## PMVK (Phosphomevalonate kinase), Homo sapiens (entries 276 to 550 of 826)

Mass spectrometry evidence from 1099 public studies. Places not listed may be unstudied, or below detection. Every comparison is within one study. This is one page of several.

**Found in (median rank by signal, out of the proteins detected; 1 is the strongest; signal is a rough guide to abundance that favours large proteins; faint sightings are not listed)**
- 92-1 cells: no. 1300 of 2900 (1 study)
- U2OS cells: no. 2000 of 6400 (13 studies, middle half 1800 to 2300)
- A549-ACE2 cells: no. 1900 of 5700 (3 studies, 1700 to 2000)
- olfactory neuroepithelial cells: no. 1300 of 2900 (1 study)
- Mono-Mac-6 cells: no. 1900 of 6000 (1 study)
- myocardium: no. 1300 of 2800 (1 study)
- KGN cells: no. 1600 of 4100 (3 studies, 1500 to 2000)
- kidney tubular epithelial cells: no. 2400 of 9200 (1 study)
- hTERT RPE-1 cells: no. 2100 of 7100 (3 studies, 2100 to 3300)
- SW1463 cells: no. 2300 of 8600 (1 study)
- RS4;11 cells: no. 1900 of 5800 (1 study)
- AC16 cells (Homo sapiens with Severe acute respiratory syndrome coronavirus 2): no. 1700 of 4400 (1 study)
- prefrontal cortex: no. 2300 of 8500 (1 study)
- tear fluid: no. 1400 of 3100 (3 studies, 1200 to 1900)
- coronary artery endothelial cells: no. 1800 of 4800 (2 studies, 1200 to 2300)
- oral squamous cell carcinoma: no. 1700 of 4600 (1 study)
- liver metastasis: no. 2100 of 7000 (1 study)
- trophoblast stem cells: no. 1800 of 5200 (2 studies, 1700 to 2000)
- EOL-1 cells: no. 1900 of 5900 (1 study)
- breast tumor: no. 1600 of 4100 (7 studies, 780 to 2600)
- blood outgrowth endothelial cells: no. 2300 of 8300 (1 study)
- ChiPS4 cells: no. 1600 of 3900 (1 study)
- right ventricle myocardium: no. 1300 of 2600 (1 study)
- breast: no. 2100 of 6600 (2 studies, 1900 to 2300)
- peripheral blood mononuclear cells: no. 2000 of 6100 (4 studies, 950 to 3700)
- OE33 cells: no. 1700 of 4600 (2 studies, 1600 to 1800)
- HL-60 cells: no. 1900 of 5700 (3 studies, 970 to 2200)
- induced pluripotent stem cells: no. 2300 of 7800 (13 studies, middle half 2000 to 2600)
- Huh7 xenograft tumor (Homo sapiens with Mus musculus): no. 1700 of 4400 (1 study)
- cortical neurons: no. 1200 of 2200 (1 study)
- lung: no. 2000 of 5800 (5 studies, 970 to 2300)
- frontal cortex: no. 1900 of 5500 (2 studies, 1500 to 2400)
- HEK293T cells: no. 1900 of 5600 (36 studies, middle half 1500 to 2400)
- A375 cells: no. 2000 of 6000 (13 studies, middle half 1800 to 2200)
- synovial fibroblasts: no. 2000 of 6000 (1 study)
- substantia nigra: no. 1900 of 5000 (2 studies, 880 to 2800)
- occipital artery: no. 1700 of 4200 (1 study)
- blastocyst: no. 2000 of 5800 (1 study)
- cholangiocytes: no. 2300 of 7500 (1 study)
- U251 cells: no. 1900 of 5400 (3 studies, 1900 to 2100)
- A549-ACE2 cells (Homo sapiens with Severe acute respiratory syndrome coronavirus 2): no. 2000 of 5700 (3 studies, 1800 to 2100)
- pericytes: no. 2100 of 6500 (1 study)
- A549-ACE2 cells (Homo sapiens with Severe acute respiratory syndrome-related coronavirus): no. 2000 of 5700 (1 study)
- myoblasts: no. 1500 of 3400 (1 study)
- NCI-H1568 cells: no. 2200 of 7200 (1 study)
- colon goblet cells: no. 2200 of 6800 (1 study)
- iPSC-derived myoblasts: no. 2000 of 5700 (1 study)
- NCI-H23 cells: no. 1900 of 5400 (2 studies, 700 to 3200)
- lung tumor: no. 2000 of 5700 (4 studies, 1700 to 2400)
- HaCaT cells: no. 2200 of 7100 (4 studies, 1500 to 3000)
- DU145 cells: no. 2100 of 6200 (2 studies, 1800 to 2400)
- OCI-AML2 cells: no. 1900 of 5200 (2 studies, 1600 to 2300)
- neuroblastoma cells: no. 1600 of 3800 (1 study)
- liver spheroids: no. 2000 of 5900 (1 study)
- memory T cells: no. 2000 of 5500 (1 study)
- SK-BR-3 cells: no. 2000 of 5600 (3 studies, 1600 to 2100)
- KM12C cells: no. 2200 of 6800 (1 study)
- hippocampus: no. 1700 of 4200 (3 studies, 920 to 1800)
- KM12L4a cells: no. 2000 of 5600 (1 study)
- RCC4 cells: no. 2100 of 6300 (1 study)
- pancreatic duct-like organoids: no. 1900 of 5200 (2 studies, 1700 to 2100)
- iPSC-derived cardiac cells: no. 2200 of 6800 (1 study)
- ovarian clear cell carcinoma cells: no. 2100 of 6100 (1 study)
- THP-1 macrophages: no. 1900 of 4800 (8 studies, middle half 1500 to 2500)
- H9 embryonic stem cells: no. 1800 of 4600 (1 study)
- pluripotent stem cell-derived neurons: no. 1700 of 4100 (1 study)
- HEK293 Flp-In cells: no. 2500 of 8400 (1 study)
- exocrine pancreas: no. 2100 of 5800 (2 studies, 2000 to 2100)
- BJ-5ta cells: no. 2200 of 6400 (1 study)
- 293T cells (Homo sapiens with Severe acute respiratory syndrome coronavirus 2): no. 2400 of 7600 (1 study)
- A375R cells: no. 2000 of 5600 (1 study)
- iPSC-derived retinal pigment epithelium: no. 2400 of 7600 (1 study)
- Capan-2 cells: no. 1300 of 2400 (3 studies, 1000 to 1500)
- QH cells: no. 1600 of 3500 (1 study)
- LM3 cells: no. 2000 of 5300 (1 study)
- brown adipocytes: no. 1500 of 3100 (1 study)
- umbilical vein endothelial cells: no. 2000 of 5600 (4 studies, 1400 to 2900)
- enteroids: no. 2200 of 6300 (1 study)
- iPSC-derived macrophages: no. 1800 of 4500 (4 studies, 1500 to 2900)
- Calu-3 cells (Homo sapiens with Severe acute respiratory syndrome coronavirus 2): no. 2400 of 7400 (4 studies, 1600 to 2900)
- NIH:OVCAR-3 cells: no. 1900 of 4900 (1 study)
- SK-MEL-2 cells: no. 2200 of 6600 (1 study)
- Patu-T cells: no. 1400 of 2800 (1 study)
- MDA-MB-468 cells: no. 2200 of 6200 (4 studies, 1200 to 2400)
- low-grade serous ovarian carcinoma cell lines: no. 2100 of 5500 (1 study)
- sputum: no. 1200 of 1900 (2 studies)
- lymphoblastoid cells: no. 1700 of 3600 (2 studies, 1600 to 1800)
- bone marrow mesenchymal stromal cells: no. 2100 of 5800 (1 study)
- dermal lymphatic endothelial cells: no. 1900 of 4600 (1 study)
- Huh7 cells: no. 2400 of 7300 (10 studies, middle half 1700 to 2800)
- 293T cells: no. 2000 of 5400 (2 studies, 1800 to 2300)
- GP2d cells: no. 2200 of 6200 (1 study)
- skin-derived mast cells: no. 1800 of 4100 (1 study)
- SKOV3-IP1 cells: no. 2200 of 6300 (1 study)
- AML cells: no. 2200 of 6000 (3 studies, 1300 to 4100)
- bone marrow leukemic blasts: no. 1300 of 2200 (1 study)
- BeWo b30 cells: no. 1800 of 4000 (1 study)
- HPAC cells: no. 2200 of 6100 (1 study)
- aortic valve: no. 1700 of 3800 (1 study)
- SUM159PT cells: no. 2100 of 5600 (5 studies, 580 to 3300)
- pancreatic β-like cell spheroids: no. 1400 of 2400 (1 study)
- exocrine pancreas parenchyma: no. 1400 of 2500 (1 study)
- HEL92.1.7 cells: no. 2200 of 5800 (1 study)
- urinary bladder: no. 1600 of 3100 (2 studies, 860 to 2300)
- low-density neutrophils: no. 1600 of 3200 (1 study)
- granulosa cells: no. 1800 of 4000 (4 studies, 1500 to 2300)
- colon: no. 1900 of 4600 (4 studies, 1500 to 3300)
- kidney cortex: no. 1900 of 4600 (2 studies, 1900 to 2000)
- MIA PaCa-2 cells: no. 2200 of 6100 (9 studies, middle half 1900 to 2700)
- skin fibroblasts: no. 1900 of 4400 (7 studies, 1200 to 2700)
- aortic endothelial cells: no. 2300 of 6100 (2 studies, 2200 to 2300)
- skeletal muscle: no. 1900 of 4200 (5 studies, 1100 to 3000)
- ME-1 cells: no. 2200 of 5800 (1 study)
- myoblasts (Homo sapiens with Zika virus): no. 1700 of 3300 (1 study)
- KM12 cells: no. 2200 of 5500 (2 studies, 1200 to 3100)
- ML-2 cells: no. 2200 of 5800 (1 study)
- SK-OV-3 cells: no. 2000 of 4800 (3 studies, 1500 to 2500)
- pancreatic cancer cell lines: no. 1700 of 3500 (1 study)
- LX-2 cells: no. 2500 of 7300 (2 studies, 2300 to 2700)
- iPSC-derived midbrain progenitor cells: no. 2400 of 6700 (1 study)
- CD4+ T cells: no. 2600 of 7700 (2 studies, 1600 to 3500)
- pancreatic islets: no. 2000 of 4700 (3 studies, 1300 to 2200)
- OVSAHO cells: no. 2100 of 5000 (1 study)
- Calu-3 cells: no. 2500 of 7400 (2 studies, 1600 to 3500)
- HPAF-II cells: no. 2100 of 4900 (1 study)
- MO3.13 cells: no. 1700 of 3200 (1 study)
- glioma stem cells: no. 2500 of 7000 (3 studies, 2000 to 3300)
- midbrain organoids: no. 2000 of 4400 (2 studies, 1700 to 2200)
- Huh7 cells (Homo sapiens with SARS coronavirus): no. 2400 of 6500 (1 study)
- mitral valve: no. 1600 of 3000 (1 study)
- KURAMOCHI cells: no. 2100 of 5100 (1 study)
- MKL-1 cells (Homo sapiens with Merkel cell polyomavirus): no. 1900 of 3900 (1 study)
- MDA-MB-231 cells: no. 2100 of 4900 (30 studies, middle half 1700 to 2400)
- naive T cells: no. 2200 of 5400 (1 study)
- SW620 cells: no. 2500 of 6800 (3 studies, 2300 to 2800)
- CHLA-266 cells: no. 1600 of 2700 (1 study)
- VL-17A cells: no. 2300 of 6100 (1 study)
- right atrium: no. 2200 of 5200 (2 studies, 2100 to 2300)
- A549 cells (Homo sapiens with Severe acute respiratory syndrome coronavirus 2): no. 2000 of 4500 (3 studies, 1700 to 2200)
- UPMD2 cells: no. 1700 of 3200 (1 study)
- NT2-D1 cells: no. 2100 of 4800 (1 study)
- N/TERT keratinocytes: no. 2100 of 4700 (1 study)
- hepatic progenitor cells: no. 1800 of 3400 (1 study)
- ARPE-19 cells: no. 2500 of 6600 (2 studies, 1400 to 3500)
- keratinocytes: no. 1900 of 4100 (6 studies, 920 to 2300)
- carotid atherosclerotic plaque: no. 2000 of 4400 (1 study)
- AsPC-1 cells: no. 2200 of 5300 (2 studies, 1400 to 3100)
- PeTa cells: no. 1800 of 3700 (1 study)
- MelJuSo cells: no. 2200 of 5000 (2 studies, 2100 to 2200)
- TEX cells: no. 2500 of 6800 (1 study)
- neural stem cells: no. 2800 of 8400 (2 studies, 2400 to 3200)
- UM-UC-3 cells: no. 2000 of 4100 (2 studies, 1700 to 2300)
- cerebellum: no. 1900 of 3700 (5 studies, 1100 to 2000)
- WM-266-4 cells: no. 1500 of 2500 (1 study)
- Huh-7 Lunet cells: no. 1600 of 2700 (1 study)
- OECM-1 cells: no. 2500 of 6700 (1 study)
- temporal artery: no. 2000 of 4200 (1 study)
- HEK293 cells: no. 2500 of 6700 (38 studies, middle half 2000 to 3100)
- premotor cortex: no. 1900 of 3700 (1 study)
- heart left ventricle: no. 2500 of 6800 (2 studies, 2200 to 2900)
- Ishikawa cells: no. 2300 of 5400 (2 studies, 2000 to 2500)
- ovarian carcinoma: no. 2100 of 4400 (1 study)
- JJN-3 cells: no. 2900 of 8400 (1 study)
- SET-2 cells: no. 2400 of 5900 (1 study)
- coronary artery smooth muscle cells: no. 1900 of 3600 (2 studies, 1600 to 2100)
- KM12SM cells: no. 2500 of 6700 (1 study)
- HT-1080 cells: no. 2500 of 6600 (4 studies, 1200 to 4400)
- thoracic aorta: no. 2600 of 6800 (1 study)
- LPS141 cells: no. 2500 of 6600 (1 study)
- DAOY cells: no. 2400 of 5900 (2 studies, 2400 to 2500)
- ES-2 cells: no. 2200 of 4800 (1 study)
- iPSC-derived podocytes: no. 1800 of 3400 (1 study)
- HPNE cells: no. 2200 of 4900 (1 study)
- H460 cells: no. 2600 of 6500 (1 study)
- Caki-2 cells: no. 1800 of 3300 (1 study)
- pancreatic stroma: no. 2300 of 5300 (1 study)
- heart: no. 2100 of 4200 (3 studies, 1700 to 2700)
- dermal microvascular endothelial cells: no. 2600 of 6700 (2 studies, 1600 to 3600)
- DLD-1 cells: no. 2600 of 6600 (5 studies, 1700 to 3100)
- limbal epithelial stem cells: no. 2000 of 4100 (1 study)
- motor cortex: no. 1800 of 3000 (1 study)
- Huh7 cells (Homo sapiens with Severe acute respiratory syndrome coronavirus 2): no. 2800 of 7600 (1 study)
- bone marrow mesenchymal progenitor cells: no. 1900 of 3500 (1 study)
- teratoma: no. 1900 of 3400 (1 study)
- intestinal organoid monolayers (Homo sapiens with microbial community): no. 2600 of 6300 (1 study)
- gastric cancer cell lines: no. 2800 of 7500 (1 study)
- A1847 cells: no. 2100 of 4400 (1 study)
- meningioma: no. 1500 of 2100 (1 study)
- LOUCY cells: no. 2000 of 3600 (1 study)
- myotubes: no. 2300 of 4800 (1 study)
- monocyte-derived macrophages: no. 2500 of 5800 (4 studies, 2100 to 4000)
- left ventricle: no. 2300 of 5000 (5 studies, 1700 to 3400)
- iPSC-derived astrocytes: no. 2700 of 6800 (4 studies, 1400 to 4300)
- BJ fibroblasts: no. 1600 of 2500 (1 study)
- CD34+ bone marrow cells: no. 2100 of 4100 (1 study)
- OCI-AML5 cells: no. 2500 of 5900 (1 study)
- HK-2 cells: no. 2200 of 4600 (2 studies, 1600 to 2900)
- cervical squamous cell carcinoma cells: no. 2600 of 6300 (1 study)
- EA.hy926 cells: no. 2900 of 7900 (2 studies, 2400 to 3400)
- A-498 cells: no. 2400 of 5300 (2 studies, 1900 to 2900)
- colorectal tumor: no. 2600 of 6100 (3 studies, 2300 to 4000)
- RD cells (Homo sapiens with Enterovirus A71): no. 1700 of 2600 (1 study)
- neutrophils: no. 2000 of 3800 (2 studies, 1200 to 2800)
- honeycomb cyst airway: no. 2000 of 3500 (1 study)
- podocytes: no. 1700 of 2700 (2 studies, 1600 to 1800)
- regulatory T cells: no. 1800 of 3100 (1 study)
- HSB-2 cells: no. 1900 of 3300 (1 study)
- iPSC-derived cardioids: no. 2200 of 4600 (1 study)
- GAMG cells: no. 2800 of 7000 (2 studies, 2200 to 3300)
- transplanted colon organoids: no. 2300 of 4700 (1 study)
- SEM cells: no. 3000 of 8100 (1 study)
- left atrium: no. 2400 of 5300 (1 study)
- pancreatic tumor: no. 3000 of 8200 (2 studies, 2500 to 3600)
- diffuse intrinsic pontine glioma cells: no. 1700 of 2600 (1 study)
- RPTEC/TERT1 cells: no. 2100 of 4000 (1 study)
- Caco-2 cells (Homo sapiens with Severe acute respiratory syndrome coronavirus 2): no. 2400 of 5100 (4 studies, 2200 to 3000)
- H1299 cells: no. 2900 of 7300 (3 studies, 1600 to 2900)
- SW1710 cells: no. 1700 of 2500 (1 study)
- MCF7-TR cells: no. 1900 of 3100 (1 study)
- MEG-01 cells: no. 2900 of 7300 (2 studies, 2400 to 3300)
- prostate cancer organoids: no. 2800 of 7100 (1 study)
- gingival crevicular fluid (Homo sapiens with microbial community): no. 1700 of 2500 (1 study)
- NBL-S cells: no. 2100 of 3900 (1 study)
- RC-K8 cells: no. 3000 of 7800 (1 study)
- pancreatic tumor epithelium: no. 1900 of 3200 (1 study)
- CD4+CCR6+ T cells: no. 2400 of 5000 (1 study)
- thymus: no. 1900 of 3100 (1 study)
- CD8+ T cells: no. 1800 of 2900 (1 study)
- interventricular septum: no. 2500 of 5400 (1 study)
- colon organoids: no. 3000 of 7500 (1 study)
- pleura: no. 2600 of 5500 (1 study)
- embryonic stem cells: no. 3100 of 8100 (4 studies, 1900 to 4000)
- DKFZ-BT66 cells: no. 2600 of 5700 (1 study)
- OV81.2 cells: no. 2900 of 7200 (1 study)
- fibroblastic foci: no. 1800 of 2700 (1 study)
- colorectal adenoma: no. 2500 of 5200 (2 studies, 2400 to 2600)
- RKO cells: no. 2800 of 6500 (6 studies, 2300 to 3600)
- HGEK-16 gingival keratinocytes (Homo sapiens with Aggregatibacter aphrophilus): no. 2000 of 3300 (1 study)
- HGEK-16 gingival keratinocytes (Homo sapiens with Aggregatibacter actinomycetemcomitans): no. 2000 of 3300 (1 study)
- ECRF24 cells: no. 2000 of 3300 (1 study)
- UT-7 cells: no. 2700 of 5900 (1 study)
- HGEK-16 gingival keratinocytes (Homo sapiens with Aggregatibacter aphrophilus with Aggregatibacter actinomycetemcomitans): no. 2000 of 3300 (1 study)
- intestine: no. 1800 of 2600 (1 study)
- thyroid gland: no. 2200 of 4100 (2 studies, 1800 to 2700)
- PEER cells: no. 2000 of 3400 (1 study)
- colorectal cancer organoids: no. 2800 of 6300 (2 studies, 2700 to 2800)
- paraganglioma: no. 2100 of 3500 (1 study)
- monocytes: no. 2200 of 3900 (1 study)
- LM2 cells: no. 3000 of 7400 (1 study)
- COR-L24 cells: no. 3200 of 8500 (1 study)
- epithelial cells: no. 1900 of 2900 (1 study)
- RPE1 cells: no. 2200 of 3800 (4 studies, 1100 to 3400)
- small airway: no. 1800 of 2600 (1 study)
- cardiac fibroblasts: no. 2200 of 3900 (1 study)
- K562 cells: no. 2900 of 6900 (15 studies, middle half 2000 to 3400)
- bladder cancer cell lines: no. 2500 of 4900 (1 study)
- HGEK-16 gingival keratinocytes: no. 2000 of 3100 (1 study)
- peripheral blood leukemia cells: no. 2700 of 5600 (3 studies, 2600 to 3100)
- A549 cells (Homo sapiens with Human adenovirus C serotype 5): no. 2700 of 5600 (1 study)
- ACHN cells: no. 2100 of 3400 (1 study)
- HepAD38 cells: no. 2400 of 4400 (1 study)
- adrenal gland: no. 2800 of 6300 (3 studies, 2500 to 3200)
- Hs 766T cells: no. 1900 of 2700 (1 study)
- meibomian gland carcinoma cells: no. 2200 of 3800 (1 study)
- peripheral blood leukocytes: no. 2300 of 4100 (1 study)
- A549 cells (Homo sapiens with Simian adenovirus Y25 with Severe acute respiratory syndrome coronavirus 2): no. 2900 of 6400 (1 study)
- endothelial cells: no. 2400 of 4300 (1 study)
- THP-1 cells (Homo sapiens with Mycobacterium marinum): no. 2000 of 3100 (1 study)
- Caco-2 cells: no. 2600 of 5200 (5 studies, 2200 to 3400)
- glioblastoma stem cells: no. 2100 of 3400 (1 study)
- cytotrophoblast progenitor cells: no. 2000 of 2900 (1 study)
- pluripotent stem cells: no. 2700 of 5600 (1 study)
- SK-HEP-1 cells: no. 2200 of 3600 (1 study)
- NB4 cells: no. 2600 of 4900 (2 studies, 2300 to 2800)
- femoral artery: no. 2200 of 3600 (1 study)